## tra2 NuA4 acetyltransferase complex subunit Tra2, Schizosaccharomyces pombe

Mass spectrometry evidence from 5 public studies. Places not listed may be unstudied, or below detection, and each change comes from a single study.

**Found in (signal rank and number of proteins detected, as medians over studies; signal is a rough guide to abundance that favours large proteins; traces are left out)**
cultured cells [no. 1300 of 3000 (2 studies, 1200 to 1500)]

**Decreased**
Schizosaccharomyces pombe whole-cell lysates; phosphate-free medium for 8 h vs before starvation: 1.5x
Schizosaccharomyces pombe whole-cell lysates; phosphate-free medium for 12 h vs before starvation: 1.7x
Schizosaccharomyces pombe whole-cell lysates; phosphate-free medium for 24 h vs before starvation: 1.9x

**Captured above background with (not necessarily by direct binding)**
anti-HA pull-downs from fission yeast cells; Ino80-3HA pull-down vs untagged control: quantified only in Ino80-HA bait (n=3)
anti-GFP pull-downs from Schizosaccharomyces pombe cells; Epe1-GFP pull-down vs untagged control: quantified only in Epe1-GFP (n=3)